## Pseudomonas putida PP_1695 (Sodium-solute symporter/sensory box histidine kinase/response regulator, putative)

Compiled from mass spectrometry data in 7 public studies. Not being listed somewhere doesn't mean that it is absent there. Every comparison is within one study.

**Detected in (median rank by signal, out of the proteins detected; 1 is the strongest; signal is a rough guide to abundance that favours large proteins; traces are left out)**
- cultured cells; rank 1300 of 1900 (5 studies, 710 to 2400)

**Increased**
- Pseudomonas putida KT2440 engineered strain 2595; 24 h vs 8 h in deepwell plates: 2.7x (n=3)
- Pseudomonas putida KT2440 engineered strain 2595; 24 h vs 8 h in tubes: 5.3x (n=3)
- rhamnolipid-producing Pseudomonas putida JAG1 (KT2440 derivative) cells grown in M9 mineral medium; acetate vs glucose as sole carbon source: 3.5x (n=5)

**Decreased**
- genome-reduced Pseudomonas putida KT2440 SEM1.4 cells grown on acetate minimal medium; acetate-evolved clone vs parental strain, both grown in 100 mM acetate: 2.6x (n=4)